# Homo sapiens KCTD10 (BTB/POZ domain-containing adapter for CUL3-mediated RhoA degradation protein 3)

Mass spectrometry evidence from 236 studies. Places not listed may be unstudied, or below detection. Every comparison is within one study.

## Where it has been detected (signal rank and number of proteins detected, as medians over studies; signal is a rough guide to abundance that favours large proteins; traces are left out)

OECM-1 cells: no. 260 of 6700 (1 study)
foreskin fibroblasts: no. 1400 of 7200 (1 study)
skeletal muscle fibers: no. 1200 of 3200 (1 study)
THP-1 macrophages (Homo sapiens with Vaccinia virus): no. 1900 of 7200 (1 study)
fibroblasts (Homo sapiens with Human betaherpesvirus 5): no. 1900 of 6900 (1 study)
HFFF-TERT fibroblasts (Homo sapiens with human cytomegalovirus): no. 1800 of 5800 (1 study)
OVCAR-8 cells: no. 2400 of 6600 (1 study)
skin fibroblasts: no. 2300 of 5800 (2 studies, 1600 to 3000)
iPSC-derived astrocytes (Homo sapiens with JC polyomavirus): no. 2800 of 7600 (1 study)
mesenchymal stem cells: no. 2500 of 6300 (1 study)
HFFF2 cells (Homo sapiens with Human betaherpesvirus 5): no. 2700 of 6800 (1 study)
K029A cells: no. 2600 of 6300 (1 study)
bone marrow mesenchymal stem cells: no. 2800 of 7100 (1 study)
aortic smooth muscle cells: no. 2500 of 5300 (1 study)
TIG-3 cells: no. 2900 of 6700 (1 study)
Merkel cell carcinoma xenograft tumor (Homo sapiens with Mus musculus): no. 3800 of 11000 (1 study)
gingival fibroblasts (Homo sapiens with Human alphaherpesvirus 1): no. 2700 of 5200 (1 study)
anterior lens capsule: no. 2800 of 5500 (1 study)
osteoblasts: no. 3200 of 7100 (1 study)
LX-2 cells: no. 3200 of 7300 (2 studies, 3000 to 3500)
thoracic aorta: no. 3100 of 6800 (1 study)
lung: no. 3800 of 9800 (2 studies, 2300 to 5300)
blood platelets: no. 2500 of 4100 (1 study)
hTERT RPE-1 cells: no. 3400 of 7800 (2 studies, 2200 to 4600)
HFFF2 cells: no. 3200 of 6700 (1 study)
MAST109 cells: no. 3700 of 8700 (1 study)
Mast97 cells: no. 3800 of 8700 (1 study)
SW620 cells: no. 3600 of 7900 (1 study)
LM2 cells: no. 3400 of 7100 (1 study)
HFF-1 cells: no. 2600 of 4000 (3 studies, 2000 to 5100)
HFFF-TERT fibroblasts (Homo sapiens with Human betaherpesvirus 5): no. 3500 of 7000 (2 studies, 2900 to 4100)
lymphoma cell lines: no. 4000 of 9100 (1 study)
embryoid bodies: no. 3500 of 7200 (1 study)
pleura: no. 3100 of 5500 (1 study)
KM12 cells: no. 3400 of 6700 (1 study)
KMS-34 cells: no. 2900 of 4700 (1 study)
heart: no. 2800 of 4400 (1 study)
giant cell tumor of bone cells: no. 3600 of 7000 (1 study)
cultured breast cell line: no. 3500 of 6900 (1 study)
LS174T cells: no. 3300 of 6000 (1 study)
THP-1 cells: no. 3400 of 6200 (3 studies, 2700 to 4900)
kidney tubular epithelial cells: no. 4100 of 9200 (1 study)
fibroblasts: no. 3600 of 7000 (4 studies, 3000 to 4400)
RKO cells: no. 3600 of 7100 (2 studies, 2700 to 4600)
osteosarcoma cells: no. 3600 of 7100 (1 study)
MDA-MB-231-LM2 cells: no. 3200 of 5600 (1 study)
interventricular septum: no. 3200 of 5400 (1 study)
Flp-In T-REx 293 cells: no. 4000 of 8300 (1 study)
luminal progenitor cells: no. 3300 of 5800 (1 study)
MRC-5 cells (Homo sapiens with Simian adenovirus Y25 with Severe acute respiratory syndrome coronavirus 2): no. 3400 of 5900 (1 study)
MRC-5 cells: no. 3400 of 5900 (1 study)
BJ-5ta cells: no. 3500 of 6400 (1 study)
1BR3-hTERT cells: no. 3800 of 7400 (1 study)
HFFF-TERT fibroblasts (Homo sapiens with Vaccinia virus): no. 3700 of 6900 (2 studies, 3500 to 3800)
colon cancer cells: no. 3500 of 6100 (1 study)
umbilical vein endothelial cells: no. 3600 of 6500 (1 study)
SK-MEL-147 cells: no. 4000 of 8000 (1 study)
OPM-2 cells: no. 4000 of 8100 (1 study)
A-498 cells: no. 3800 of 7400 (1 study)
EBC-1 cells: no. 3800 of 7100 (1 study)
pancreas: no. 3600 of 6200 (1 study)
SUM159PT cells: no. 3400 of 5600 (1 study)
HMC3 cells: no. 4100 of 8200 (1 study)
BLM cells: no. 4000 of 7700 (1 study)
MCF10A cells: no. 3700 of 6800 (4 studies, 2300 to 5900)
induced neurons: no. 4000 of 7800 (2 studies, 3500 to 4500)
22Rv1 cells: no. 4000 of 7300 (1 study)
PC-3 cells: no. 3900 of 6900 (3 studies, 3800 to 4400)
T47D cells: no. 3700 of 6200 (2 studies, 3100 to 4200)
SH-SY5Y cells: no. 4400 of 9000 (6 studies, 3300 to 6500)
MDA-MB-468 cells: no. 4200 of 8200 (2 studies, 3700 to 4800)
colorectal tumor: no. 4700 of 10000 (1 study)
PANC-1 cells: no. 4100 of 7800 (3 studies, 3900 to 4400)
myocardium: no. 3600 of 6000 (1 study)
AsPC-1 cells: no. 3800 of 6700 (1 study)
HT-1080 cells: no. 4400 of 8500 (2 studies, 3900 to 4800)
liver endothelial cells: no. 4400 of 8400 (1 study)
MEL202 R625G-DEG cells: no. 4200 of 7900 (1 study)
colorectal cancer organoids: no. 3800 of 6200 (1 study)
AML cells: no. 3800 of 6200 (2 studies, 3500 to 4000)
SK-MEL-28 cells: no. 5000 of 11000 (1 study)
dermal fibroblasts: no. 3700 of 5800 (6 studies, 1500 to 4200)
ARPE-19 cells: no. 4400 of 8300 (1 study)
KBM-7 cells: no. 4200 of 7500 (1 study)
HFFF-TERT fibroblasts: no. 4000 of 6900 (2 studies, 3700 to 4300)
NCI-H1568 cells: no. 4100 of 7200 (1 study)
MM.1S cells: no. 4200 of 7600 (2 studies, 4100 to 4300)
A431 cells: no. 4300 of 8000 (2 studies, 3900 to 4700)
EA.hy926 cells: no. 4300 of 7900 (2 studies, 4200 to 4400)
brain endothelial cells: no. 4500 of 8500 (1 study)
aortic endothelial cells: no. 4500 of 8600 (1 study)
microglia: no. 4200 of 7200 (1 study)
WM239A cells: no. 4200 of 7200 (1 study)
renal proximal tubular epithelial cells: no. 3900 of 6400 (1 study)
induced pluripotent stem cells: no. 4400 of 7900 (6 studies, 2900 to 5500)
KCNR cells: no. 4600 of 8700 (1 study)
transplanted colon organoids: no. 4100 of 6700 (1 study)
lung endothelial cells: no. 4600 of 8500 (1 study)
renal proximal tubular epithelial cells (Homo sapiens with BK polyomavirus): no. 4000 of 6400 (1 study)
blood outgrowth endothelial cells: no. 4600 of 8300 (1 study)
valve interstitial cells: no. 4300 of 7600 (1 study)
NCI-H1975 cells: no. 4500 of 7900 (1 study)
BT-20 cells: no. 4500 of 8100 (1 study)
U2OS cells: no. 4600 of 8300 (2 studies, 3100 to 6100)
fibroblasts (Homo sapiens with Murine respirovirus): no. 4300 of 7300 (1 study)
HCT116 cells: no. 4500 of 8100 (8 studies, middle half 3500 to 5000)
cancer cell lines: no. 4300 of 7300 (1 study)
cardiac endothelial cells: no. 4700 of 8400 (1 study)
colon organoids: no. 4200 of 6800 (1 study)
HUVEC: no. 4700 of 8500 (3 studies, 4100 to 5100)
BT-549 cells: no. 3900 of 5900 (2 studies, 3100 to 4700)
GAMG cells: no. 4100 of 6600 (1 study)
SK-BR-3 cells: no. 3800 of 5600 (1 study)
LP-1 cells: no. 4600 of 8100 (1 study)
melanoma cells: no. 4400 of 7400 (1 study)
MDA-MB-231 cells: no. 4100 of 6400 (11 studies, middle half 3100 to 4800)
HEK293T cells: no. 4500 of 7700 (6 studies, 3100 to 5300)
A375 cells: no. 4600 of 8000 (3 studies, 3800 to 5200)
HEK293 cells: no. 4600 of 7700 (9 studies, middle half 3800 to 4700)
MD55A3 cells: no. 4600 of 7700 (1 study)
HPAC cells: no. 4100 of 6100 (1 study)
MCF7 cells: no. 4600 of 7800 (5 studies, 3600 to 5900)
proximal tubular epithelial cells: no. 4200 of 6400 (1 study)
SW1990 cells: no. 4400 of 7000 (1 study)
cultured adipocytes: no. 4100 of 6000 (1 study)
embryonic stem cells: no. 4700 of 8100 (4 studies, 3300 to 5100)
Hs 578T cells: no. 4000 of 5800 (1 study)
Calu-3 cells (Homo sapiens with Severe acute respiratory syndrome coronavirus 2): no. 4600 of 7500 (2 studies, 4100 to 5100)
CD8+ CAR-T cells: no. 4200 of 6400 (1 study)
HT-29 cells: no. 4800 of 8300 (4 studies, 3700 to 5400)
kidney endothelial cells: no. 4900 of 8500 (1 study)
kidney tubulointerstitium: no. 4400 of 6800 (1 study)
iPSC-derived macrophages: no. 5100 of 9100 (1 study)
MIA PaCa-2 cells: no. 4700 of 7800 (2 studies, 4600 to 4800)
peripheral blood mononuclear cells: no. 4200 of 6300 (1 study)
N/TERT-1 keratinocytes: no. 4400 of 6900 (1 study)
LPS141 cells: no. 4900 of 8200 (1 study)
2-cell embryo: no. 4200 of 6100 (1 study)
cervical squamous cell carcinoma cells: no. 4300 of 6300 (1 study)
HepG2 cells: no. 4600 of 7100 (2 studies, 3200 to 6000)
RCC4 cells: no. 4300 of 6300 (1 study)
skin organoid epidermis: no. 4600 of 7100 (1 study)
dermal microvascular endothelial cells: no. 4400 of 6500 (1 study)
neural stem cells: no. 5100 of 8400 (2 studies, 4300 to 5800)
Jurkat cells: no. 4900 of 7700 (3 studies, 3900 to 5000)
HAP1 cells: no. 4700 of 7200 (4 studies, 3800 to 5700)
SW480 cells: no. 5100 of 8500 (3 studies, 3300 to 5500)
iPSC-derived endothelial cells: no. 4600 of 6700 (1 study)
pericytes: no. 4500 of 6500 (1 study)
SW1463 cells: no. 5200 of 8600 (1 study)
colon goblet cells: no. 4600 of 6800 (1 study)
SK-MEL-2 cells: no. 5000 of 8000 (1 study)
NCI-H2030 cells: no. 5000 of 7900 (1 study)
NB1 cells: no. 5100 of 8300 (2 studies, 4400 to 5900)
medulloblastoma: no. 5100 of 8200 (1 study)
K562 cells: no. 5100 of 8200 (3 studies, 3600 to 5600)
medulloblastoma tumor: no. 5200 of 8300 (1 study)
OCI-Ly1 cells: no. 5100 of 7900 (1 study)
T-ALL cells: no. 4900 of 7500 (1 study)
A549 cells: no. 5500 of 9300 (3 studies, 3700 to 6400)
GSC456 glioblastoma stem cells: no. 4800 of 7000 (1 study)
retinal pigment epithelium: no. 4900 of 7100 (1 study)
Huh7 cells (Homo sapiens with Severe acute respiratory syndrome coronavirus 2): no. 5100 of 7600 (1 study)
293T cells: no. 5100 of 7600 (1 study)
293T cells (Homo sapiens with Severe acute respiratory syndrome coronavirus 2): no. 5200 of 7600 (1 study)
RC-K8 cells: no. 5200 of 7800 (1 study)
Huh7 cells: no. 5200 of 7600 (3 studies, 4800 to 5800)
U937 cells: no. 5100 of 7300 (1 study)
LS1034 cells: no. 5300 of 7900 (1 study)
HMy2.C1R cells: no. 5400 of 7700 (1 study)
ovarian tumor: no. 5900 of 8900 (1 study)
1321N1 cells: no. 6600 of 11000 (1 study)
head and neck squamous cell carcinoma tumor: no. 6300 of 9200 (1 study)
LS180 cells: no. 7200 of 11000 (1 study)

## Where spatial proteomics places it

cytosol (UniProt gives nucleus): HFFF2 cells, SGBS preadipocytes, iNeurons
cytosol, including cytoskeleton (UniProt gives nucleus): HCC827 cells, NCI-H322 cells, U251 cells
cytoplasm (UniProt gives nucleus): MRC-5 cells

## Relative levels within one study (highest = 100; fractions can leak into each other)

foreskin fibroblasts 100, induced pluripotent stem cells 42, embryoid bodies 31
RKO cells 100, induced pluripotent stem cells 56, HT-29 cells 42
foreskin fibroblasts 100, embryonic stem cells 63, embryoid bodies 47
SK-MEL-147 cells 100, BLM cells 100, NCI-H1975 cells 77, A431 cells 67, down to K562 cells 29

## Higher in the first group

human A375 melanoma cells | CR-1-31-B (10 nM, 36 h) vs DMSO | 1.9x (n=4)
BRAF-inhibitor-resistant human A375R melanoma cells selected with PLX4032 vs human A375 melanoma cells | BRAF-inhibitor-resistant A375R vs parental A375, both DMSO-treated | 1.7x (n=4)
human A549 cells | NS1 G184R vs NS1 G184 virus (dsRNA-binding mutant, F103/M106 background) | 8.2x (n=6)
primary B cells isolated from human peripheral blood and cultured | EBV infection (2 days) vs uninfected | 1.4x (n=3)
primary B cells isolated from human peripheral blood and cultured | EBV infection (7 days) vs uninfected | 1.3x (n=3)
cultured human cells | covalent PIN1 inhibitor CL41 vs DMSO | 1.4x (n=2)
human HCT116 colorectal cancer cells | BRG1 knockout after 8 months vs early time point | 1.5x (n=2)
human HCT116 cells with auxin-inducible degron-tagged UPF1 | auxin-induced UPF1 depletion (24 h) vs DMSO | 1.6x (n=4)
human HEK293T cells | MLN4924 (2 µM, 24 h) vs DMSO | 3.3x (n=3)
human HEK293T cells | MG132 vs DMSO in cysteine-free medium | quantified only in MG132 cys-free (n=4)
human HFF-1 foreskin fibroblasts | HCMV infection (72 h) vs mock, in wild-type cells | 1.5x (n=4)
human HFFF-TERT fibroblasts | MG132 (from 2 h after infection) vs no MG132, in vaccinia virus infection at 12 h | 2x (n=3)
human HT-1080 fibrosarcoma cells | elesclomol with CuCl2 vs vehicle (DMSO) | 2.4x (n=3)
human HT-1080 cells | PSTK knockout vs wild type, both treated with BSO | 7.1x (n=5)
human IMR90 lung fibroblasts | 8 uM Bortezomib (4 h) vs untreated, proliferative cells | 1.5x (n=4)
human Ff-I01 iPSCs differentiated into hepatocyte-like cells in 2D culture | day 7 of differentiation vs day 0 iPSCs | 1.3x (n=3)
human Ff-I01 iPSCs differentiated into hepatocyte-like cells in 2D culture | day 9 of differentiation vs day 0 iPSCs | 1.4x (n=3)
primary human myotubes differentiated in culture from skeletal muscle myoblasts in serum-free medium | IGF1 supplementation vs none, day 3 of differentiation | 8.3x (n=4)
primary human myotubes differentiated in culture from skeletal muscle myoblasts in serum-free medium | IGF1 supplementation vs none, day 8 of differentiation | 7.7x (n=4)
human induced pluripotent stem cell-derived retinal pigment epithelium monolayers | 12 h after enzymatic dissociation vs undissociated monolayer | 1.4x (n=3)
human THP-1 cells | Semliki Forest virus infection vs mock | 2.3x (n=4)

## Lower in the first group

human 1BR3-hTERT immortalized fibroblasts | 6 Gy irradiation (48 h) vs untreated, in PBRM1 knockout cells | 1.3x (n=2)
human A375 melanoma cells | vemurafenib (24 h) vs untreated | 1.5x (n=3)
human A549 lung epithelial cells | A. baumannii outer membrane vesicles (100 μg/ml, 3 h) vs PBS | 1.6x (n=5)
adrenal gland tissue from children | adrenocortical tumour vs normal adrenal tissue | 1.7x (n=32)
surgically resected breast tissue from patients with triple-negative breast cancer | triple-negative breast tumor vs matched adjacent non-tumor tissue | 2.8x (n=9)
10-week cortical organoids differentiated from human induced pluripotent stem cells vs human induced pluripotent stem cells (UCLiOO017-A-1 line) | cortical organoids (IDMA medium) vs undifferentiated iPSCs | 2x (n=3)
10-week cortical organoids differentiated from human induced pluripotent stem cells vs human induced pluripotent stem cells (UCLiOO017-A-1 line) | cortical organoids (BrainPhys medium) vs undifferentiated iPSCs | 1.8x (n=3)
cultured human cells (FamC set) | Torin vs DMSO | 1.5x (n=4)
cultured human cells | FBL knockdown vs scrambled control, 96 h | 1.4x (n=3)
normal human dermal fibroblasts cultured in vitro | conversion into adipocyte-like cells vs non-converted fibroblasts | 4.9x (n=6)
embryoid bodies differentiated from human hi12 iPSCs vs human hi12 induced pluripotent stem cells | embryoid bodies vs iPSCs | 1.3x (n=3)
embryoid bodies differentiated from human H9 embryonic stem cells vs human H9 embryonic stem cells | embryoid body differentiation vs undifferentiated stem cells | 1.4x (n=3)
human HEK cells with inducible His-tagged SPG7 | doxycycline-induced SPG7 E409Q vs uninduced (DMSO) | 1.5x (n=5)
human HEK293T cells | DMAC1 knockout vs wild type | quantified only in wild type (n=3)
human HepG2 hepatoma cells | diclofenac vs DMSO vehicle | 1.5x (n=3)
human HMC3 microglial cells | Torin2 (24 h) vs DMSO | 2.1x (n=3)
human Huh7 hepatoma cells | MERS-CoV infection (24 h) vs mock | 1.7x (n=3)
induced hepatocytes differentiated from human iPSCs in culture vs human induced pluripotent stem cells | induced hepatocytes vs iPSCs, both control | 2.5x (n=5)
human induced pluripotent stem cells 201B7 vs human dermal fibroblasts HDF1388 in culture | iPSC 201B7 vs parental dermal fibroblasts | 2.1x (n=3)
human LNCaP prostate cancer cells vs human RWPE-1 benign prostate epithelial cells | LNCaP prostate cancer cells vs benign RWPE-1 cells, both in MEM | 1.7x (n=3)
human MOLM-14 acute myeloid leukemia cells | crenolanib plus HPI-1 combination vs DMSO control | 1.5x (n=3)
primary human myotubes differentiated in culture from skeletal muscle myoblasts in serum-free medium | day 10 vs day 1 of differentiation, without IGF1 | 8.5x (n=4)
primary human myotubes differentiated in culture from skeletal muscle myoblasts in serum-free medium | day 10 vs day 1 of differentiation, with IGF1 | 9.5x (n=4)
human NB1 neuroblastoma cells | ALKAL2 with lorlatinib vs ALKAL2 alone, 24 h | 1.4x (n=2)
human PANC-1 pancreatic carcinoma cells | vvDD-IL2 vaccinia virus infection vs mock | 1.5x (n=4)
human PC3 cells | compound T (48 h) vs DMSO | 1.9x (n=3)
human ReNcell neural stem cells differentiated into neurons | day 3 vs day 0 of neuronal induction, 2D culture | 2.2x (n=2)
human ReNcell neural stem cells differentiated into neurons | day 8 vs day 0 of neuronal induction, 2D culture | 2.1x (n=2)
human ReNcell neural stem cells differentiated into neurons | day 18 vs day 0 of neuronal induction, 2D culture | 1.8x (n=2)
human ReNcell neural stem cells differentiated into neurons | day 3 vs day 0 of neuronal induction, 3D culture | 1.5x (n=2)
human RWPE-1 benign prostate epithelial cells | KSFM vs MEM culture medium in RWPE-1 cells | 1.6x (n=3)
human SH-SY5Y neuroblastoma cells | differentiation for 10 days vs undifferentiated, wild type | 1.5x (n=3)
PMA-differentiated human THP-1 macrophages | MVA infection (12 h) vs mock-infected (12 h) | 1.3x (n=2)
PMA-differentiated human THP-1 macrophages | MVA infection with cytosine arabinoside (12 h) vs mock-infected (12 h) | 1.3x (n=2)

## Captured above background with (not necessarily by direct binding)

anti-HA pull-downs from human HEK293 cells | wild-type HA-N-MYC pull-down vs control pull-down | 3.2x (n=2)
anti-HA pull-downs from human HEK293 cells | P44L HA-N-MYC pull-down vs control pull-down | 3.5x (n=2)
streptavidin pull-downs of biotinylated proteins from human Flp-In T-REx 293 cells expressing TurboID fusions | TurboID-TMEM192 vs cytosolic TurboID-NES, both after starvation and replenishment | 5.4x (n=3)
anti-HA pull-downs from FBXO31-knockout human HEK293T cells expressing HA-FBXO31(ΔF-box, D334N) vs FBXO31-knockout human HEK293T cells without HA-tagged bait, anti-HA pull-downs | HA-FBXO31(ΔF-box, D334N) pull-down vs no-bait control, untreated cells | 3.3x (n=3)
immunoprecipitates from oocyte-like cells differentiated from human H9 embryonic stem cells with BMP4 and BOLL overexpression | anti-BOLL pull-down vs IgG control pull-down | quantified only in anti-BOLL (n=2)
anti-GFP nanobody pull-downs from nuclear extracts of human U2OS cells | YFP-PML pull-down vs wild-type control pull-down, both untreated | 3x (n=4)
anti-GFP nanobody pull-downs from nuclear extracts of human U2OS cells | YFP-PML pull-down vs wild-type control pull-down, both treated with 1 uM arsenic for 2 h | 2.9x (n=4)
anti-ARID1A co-immunoprecipitations from human UROtsa urothelial cells | ARID1A antibody pull-down vs IgG control | 34x (n=3)

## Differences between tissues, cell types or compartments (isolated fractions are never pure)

Homo sapiens A549 cells | late vs early endosomes, infected without amphotericin B | 2.5x lower (n=3)
Homo sapiens CD4+ T cells | nucleus vs cytosol, resting cells | 2.1x lower (n=3)
Homo sapiens CD4+ T cells | membrane/organelle fraction vs cytosol, resting cells | 1.6x lower (n=3)
Homo sapiens | fibroblasts vs iPSCs | 2.4x higher (n=3)
Homo sapiens | foreskin fibroblasts vs H9 embryonic stem cells | 1.6x higher (n=3)
Homo sapiens | foreskin fibroblasts vs HS980 embryonic stem cells | 1.3x higher (n=3)
extracellular vesicles from conditioned medium of human Jurkat cells | 100,000 g pellet vs 10,000 g pellet | 1.9x higher (n=3)
Homo sapiens | RKO cells vs iPSCs | 1.8x higher (n=3)

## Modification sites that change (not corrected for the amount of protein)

K147 ubiquitylation (GlyGly on lysine) (Q9H3F6): left atrial appendage tissue of patients undergoing cardiac valve surgery | atrial fibrillation vs sinus rhythm | 2.1x higher (n=3)
K151 ubiquitylation (GlyGly on lysine) (Q9H3F6): left atrial appendage tissue of patients undergoing cardiac valve surgery | atrial fibrillation vs sinus rhythm | 2.2x higher (n=3)
K171 ubiquitylation (GlyGly on lysine) (Q9H3F6): left atrial appendage tissue of patients undergoing cardiac valve surgery | atrial fibrillation vs sinus rhythm | 2x higher (n=3)
K25 ubiquitination (GlyGly-Lys) (Q9H3F6): human A549-ACE2 cells | SARS-CoV-2 infection (24 h) vs mock | 2.7x lower (n=4)
K25 ubiquitylation (GlyGly on lysine) (Q9H3F6): left atrial appendage tissue of patients undergoing cardiac valve surgery | atrial fibrillation vs sinus rhythm | 2.1x higher (n=3)
K32 ubiquitylation (GlyGly on lysine) (Q9H3F6): left atrial appendage tissue of patients undergoing cardiac valve surgery | atrial fibrillation vs sinus rhythm | 1.7x higher (n=3)
S23 phosphorylation (Q9H3F6): differentiated human SGBS adipocytes at day 12 | 2 µM rosiglitazone vs solvent control | 1.7x higher (n=4)
S23 phosphorylation (Q9H3F6): differentiated human SGBS adipocytes at day 12 vs human SGBS preadipocytes | differentiated adipocytes (solvent) vs preadipocytes | 2.9x higher (n=4)
S28 phosphorylation (Q9H3F6): human pluripotent stem cells differentiating into cerebral organoids | 4 days vs 0 min of differentiation | 1.9x lower (n=4)
S28 phosphorylation (Q9H3F6): human pluripotent stem cells differentiating into cerebral organoids | 8 days vs 0 min of differentiation | 2.1x lower (n=4)